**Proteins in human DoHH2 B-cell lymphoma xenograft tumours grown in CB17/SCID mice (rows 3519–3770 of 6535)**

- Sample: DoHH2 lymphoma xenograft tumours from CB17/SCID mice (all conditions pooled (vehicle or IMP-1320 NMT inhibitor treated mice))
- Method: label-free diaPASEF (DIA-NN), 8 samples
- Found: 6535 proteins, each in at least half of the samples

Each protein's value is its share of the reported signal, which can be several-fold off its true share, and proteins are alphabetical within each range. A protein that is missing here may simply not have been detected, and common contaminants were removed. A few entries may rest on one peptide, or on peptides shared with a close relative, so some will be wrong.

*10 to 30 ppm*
- AARS2
- ABR
- ABRAXAS1
- ACAP2
- ACSS1
- ACTG2
- ACTR5
- AEBP1
- AEBP2
- AIF1
- ALCAM
- ALDH7A1
- ANAPC13
- ANKRD13A
- ANKRD44
- APOH
- ARG1
- ARID1B
- ARL6IP4
- ATP1A2/ATP1A3/ATP12A
- AVL9
- BANF1
- BASP1
- BGN
- BLM
- BRD4
- C1orf50
- C1orf52
- C2orf76
- CALD1
- CASP1
- CASP8
- CCDC9
- CCDC91
- CCNT1
- CDC26
- CDCA5
- CDKN2AIPNL
- CEPT1
- CHP1
- CIC
- CISD2
- CIZ1
- CLASP2
- CLIP1
- CMBL
- CNN3
- CNOT1
- COL3A1
- COPS7A
- CPQ
- CRELD2
- CSNK1D
- CSRP3
- CTDSPL2
- CTNND1
- CXCR4
- DDX41
- DEPDC5
- DGKA
- DHDH
- DHRS4
- DLG1
- DMAC2L
- DNLZ
- DOCK8
- DRAP1
- DYNLT1
- DYRK1A
- EBF1
- EIF2B5
- EIF4E2
- EP400
- ERLIN2
- ESS2
- ETS1
- FAM114A2
- FAM120B
- FAM3C
- FAM76A
- FBXO22
- FECH
- FGFR1OP2
- FKBP15
- FKBP8
- FOXJ3
- FTSJ1
- GAA
- GABARAP
- GALT
- GBA1
- GCSAM
- GFM2
- GLB1
- GNPNAT1
- GPT2/GPT
- GTF3C2
- HACD2
- HACD3
- HDAC3
- HDAC7
- HIRIP3
- HOOK3
- HS1BP3
- HSPA2
- IFRD2
- IGHMBP2
- IKZF2
- INTS12
- INTS14
- IPO8
- KEAP1
- KNTC1
- KRT8
- LCK/FYN/YES1/…
- LDAH
- LIG4
- LIN52
- LIPA
- LMAN1
- LRRFIP2
- MAD2L2
- MAEA
- MALT1
- MAP3K7
- MAPK12
- MCFD2
- MEAF6
- MECR
- MED31
- MEF2B
- MEN1
- METTL2B
- METTL5
- MIER1
- MLEC
- MLF2
- MPP1
- MRPL51
- MRPS6
- MTAP
- MTG1
- MTO1
- MYO1E
- NAA35
- NAA40
- NANP
- NCKIPSD
- NFKBIE
- NFYA
- NRBF2
- NTHL1
- NUP107
- OTULIN
- P3H1
- PAGR1
- PALD1
- PAM16
- PDK3
- PDP1
- PDRG1
- PHKG2
- PHYHD1
- PIP4K2C
- PLD4
- PLOD3
- PLP2
- PNKP
- POLG2
- POLH
- POLR1F
- POLR3C
- POLR3G
- POP4
- PPM1F
- PPP1R21
- PPP2R3B
- PPP2R5C
- PPP3CC
- PPP4R4
- PREPL
- PTGR2
- RAB3GAP1
- RAD51
- RAD9A
- RALGAPB
- RBBP9
- RBM27
- RBM6
- RNF169
- RPL36AL
- RPS19BP1
- RRS1
- SAMD9L
- SCLY
- SEC24B
- SESN2
- SETMAR
- SETX
- SGF29
- SGTB
- SLC16A1
- SMARCA2
- SNCA
- SPCS2
- SPEN
- SPG21
- SPINDOC
- SS18
- STARD7
- STX4
- STX5
- SUPT4H1
- TANK
- TBRG4
- TDG
- TFB2M
- TFEB
- THAP11
- THEM4
- TMED4
- TMEM97
- TOR1AIP1
- TRAPPC9
- TRIM26
- TRMT2A
- TSC22D2/TSC22D1
- TSEN2
- TSEN54
- TSG101
- TXNRD2
- UBE2S
- UBTF
- UBXN4
- UEVLD
- UPF2
- VPS16
- VPS26B
- VPS45
- WBP4
- WDR3
- WDR43
- WDR47
- WDR70
- WDR73
- WDR89
- XPOT
- YPEL5
- ZC3H7B
- ZEB2
- ZFAND1
- ZMYM2